# Serum proteins of mice with cartilage antibody-induced arthritis (rows 1–130 of 260)

Blood serum was taken under anaesthesia from mice with collagen antibody-induced arthritis, an acute arthritis model triggered by injecting antibodies against type-II collagen. Mice had received either the recombinant anti-collagen antibody R69-4, which was developed as a protective antibody, or no treatment, and both groups are considered together.

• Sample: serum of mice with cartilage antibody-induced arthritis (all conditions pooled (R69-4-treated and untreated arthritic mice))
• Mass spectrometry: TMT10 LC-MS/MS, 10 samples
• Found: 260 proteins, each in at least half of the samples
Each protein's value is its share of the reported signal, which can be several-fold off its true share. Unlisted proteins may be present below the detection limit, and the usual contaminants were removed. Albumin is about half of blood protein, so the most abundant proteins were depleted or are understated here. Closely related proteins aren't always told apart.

| Symbol | Description | Share (ppm) |
| --- | --- | --- |
| Alb | Albumin | 140000 |
| C3 | Complement C3 | 50000 |
| Serpina3k | Serine (or cysteine) peptidase inhibitor, clade A, member 3K | 49000 |
| Tf | Serotransferrin | 43000 |
| Pzp | Pregnancy zone protein | 38000 |
| Mug1 | Murinoglobulin-1 | 26000 |
| Hp | Haptoglobin | 26000 |
| Apob | Apolipoprotein B-100 | 25000 |
| Hpx | Hemopexin | 23000 |
| Serpina1d | Alpha-1-antitrypsin 1-4 | 21000 |
| Fn1 | Fibronectin | 20000 |
| Cfh | Complement factor H | 19000 |
| C5 | Complement C5 | 18000 |
| Plg | Plasminogen | 17000 |
| Gc | Vitamin D-binding protein | 15000 |
| Serpina3n | Serine protease inhibitor A3N | 15000 |
| Cp | Ceruloplasmin | 14000 |
| C4b/C4a | Complement C4-B | 14000 |
| Ces1c | Carboxylesterase 1C | 12000 |
| Itih4 | Inter alpha-trypsin inhibitor, heavy chain 4 | 10000 |
| Cfb | Complement factor B | 9800 |
| Apoa1 | Apolipoprotein A-I | 9700 |
| Kng1 | Kininogen-1 | 9600 |
| Apoh | Beta-2-glycoprotein 1 | 8700 |
| Gsn | Gelsolin | 7600 |
| Serpina1a | Alpha-1-antitrypsin 1-1 | 7600 |
| Itih3 | Inter-alpha-trypsin inhibitor heavy chain H3 | 7300 |
| C8a | Complement component C8 alpha chain | 7200 |
| C7 | Complement component C7 | 6800 |
| Igk | Igk protein | 6600 |
| Fgb | Fibrinogen beta chain | 6500 |
| F2 | Prothrombin | 6300 |
| Fgg | Fibrinogen gamma chain | 6200 |
| Ighm | Immunoglobulin heavy constant mu | 6100 |
| Inhca | Inhibitor of carbonic anhydrase | 6100 |
| Itih1 | Inter-alpha-trypsin inhibitor heavy chain H1 | 6100 |
| Thbs1 | Thrombospondin-1 | 6100 |
| Ahsg | Alpha-2-HS-glycoprotein | 6000 |
| Cfi | Complement factor I | 6000 |
| Apoa2 | Apolipoprotein A-II | 5600 |
| Afm | Afamin | 5600 |
| Serpinc1 | Antithrombin-III | 5300 |
| Orm2 | Alpha-1-acid glycoprotein 2 | 5300 |
| C6 | Complement component C6 | 5200 |
| C9 | Complement component C9 | 5200 |
| Clu | Clusterin | 5100 |
| Ighg | Ighg protein | 5000 |
| C8b | Complement component C8 beta chain | 4800 |
| Serpina1e | Alpha-1-antitrypsin 1-5 | 4700 |
| Fga | Fibrinogen alpha chain | 4700 |
| Vtn | Vitronectin | 4600 |
| Hrg | Histidine-rich glycoprotein | 4300 |
| Igh | Igh protein | 4100 |
| Apoa4 | Apolipoprotein A-IV | 4000 |
| Klkb1 | Plasma kallikrein | 4000 |
| Cfhr4 | Complement factor H-related protein C | 3900 |
| Itih2 | Inter-alpha-trypsin inhibitor heavy chain H2 | 3800 |
| F5 | Coagulation factor V | 3600 |
| Fetub | Fetuin-B | 3600 |
| Serpina10 | Protein Z-dependent protease inhibitor | 3600 |
| Serping1 | Plasma protease C1 inhibitor | 3400 |
| Ambp | Protein AMBP | 3400 |
| Serpina3m | Serine protease inhibitor A3M | 3400 |
| Orm1 | Alpha-1-acid glycoprotein 1 | 3300 |
| Egfr | Epidermal growth factor receptor | 3300 |
| Serpind1 | Heparin cofactor 2 | 3300 |
| Serpinf2 | Alpha-2-antiplasmin | 3100 |
| Kng2 | Kininogen 2 | 3000 |
| Lrg1 | Leucine-rich HEV glycoprotein | 2900 |
| Pon1 | Serum paraoxonase/arylesterase 1 | 2800 |
| F12 | Coagulation factor XII | 2800 |
| Qsox1 | Sulfhydryl oxidase 1 | 2700 |
| Actg1/Actb | Actin, cytoplasmic 2 | 2700 |
| Mup2 | Major urinary protein 2 | 2600 |
| Gpx3 | Glutathione peroxidase 3 | 2600 |
| Hbbt1 | Hemoglobin subunit beta-1 | 2600 |
| C4bpa | C4b-binding protein | 2500 |
| Ighg3 | Ig gamma-3 chain C region | 2500 |
| Azgp1 | Zinc-alpha-2-glycoprotein | 2500 |
| C1s1 | Complement C1s-1 subcomponent | 2500 |
| Cpn2 | Carboxypeptidase N subunit 2 | 2400 |
| Apoe | Apolipoprotein E | 2400 |
| Apcs | Serum amyloid P-component | 2200 |
| Gpld1 | Phosphatidylinositol-glycan-specific phospholipase D | 2200 |
| Serpina6 | Corticosteroid-binding globulin | 2200 |
| Ttr | Transthyretin | 2100 |
| H2-Q10 | H-2 class I histocompatibility antigen, Q10 alpha chain | 2000 |
| Bpifa2 | BPI fold-containing family A member 2 | 2000 |
| Saa4 | Serum amyloid A-4 protein | 2000 |
| F10 | Coagulation factor X | 2000 |
| Apoc1 | Apolipoprotein C-I | 2000 |
| Cpn1 | Carboxypeptidase N catalytic chain | 1900 |
| Saa1 | Serum amyloid A-1 protein | 1900 |
| LOC207685 | Ig lambda-1 chain C region | 1800 |
| Lum | Lumican | 1800 |
| F13b | Coagulation factor XIII B chain | 1800 |
| Serpina1b | Alpha-1-antitrypsin 1-2 | 1800 |
| Cd5l | CD5 antigen-like | 1700 |
| Masp1 | Mannan-binding lectin serine protease 1 | 1600 |
| Hba | Hemoglobin subunit alpha | 1600 |
| Prg4 | Proteoglycan 4 | 1600 |
| Igfals | Insulin-like growth factor-binding protein complex acid labile subunit | 1600 |
| Serpinf1 | Pigment epithelium-derived factor | 1600 |
| C8g | Complement component C8 gamma chain | 1600 |
| Pkm | Pyruvate kinase PKM | 1600 |
| Rbp4 | Retinol-binding protein 4 | 1500 |
| Masp2 | Mannan-binding lectin serine protease 2 | 1500 |
| C1ra/C1rb | Complement C1r-A subcomponent | 1500 |
| Mgam | Sucrase-isomaltase, intestinal | 1400 |
| Il1rap | Interleukin-1 receptor accessory protein | 1400 |
| Cfhr2 | BC026782 protein | 1300 |
| Mbl2 | Mannose-binding protein C | 1300 |
| Ppbp | Chemokine subfamily B Cys-X-Cys | 1300 |
| Tcn2 | Transcobalamin-2 | 1300 |
| C1qb | Complement C1q subcomponent subunit B | 1300 |
| Apoc3 | Apolipoprotein C-III | 1300 |
| Lcat | Phosphatidylcholine-sterol acyltransferase | 1300 |
| Ces1b | Carboxylic ester hydrolase | 1200 |
| Cfd | Complement factor D | 1200 |
| Gp1ba | Platelet glycoprotein Ib alpha chain | 1200 |
| Proc | Vitamin K-dependent protein C | 1200 |
| Pltp | Phospholipid transfer protein | 1200 |
| B2m | Beta-2-microglobulin | 1200 |
| Cpb2 | Carboxypeptidase B2 | 1100 |
| Crp | C-reactive protein | 1100 |
| Pglyrp2 | N-acetylmuramoyl-L-alanine amidase | 1100 |
| Cfp | Properdin | 1100 |
| Apom | Apolipoprotein M | 1000 |
| AI182371 | AI182371 protein | 1000 |
| Habp2 | Factor VII-activating protease | 990 |

The list is a classic mouse serum profile led by albumin, complement C3, the mouse-specific serine protease inhibitor A3K, transferrin and the alpha-macroglobulins Pzp and Mug1. Acute-phase proteins such as haptoglobin, serum amyloid A and alpha-1-acid glycoprotein 2 are detected, as expected in inflammation. Fibrinogen chains appear despite this being serum, which likely reflects incomplete clotting.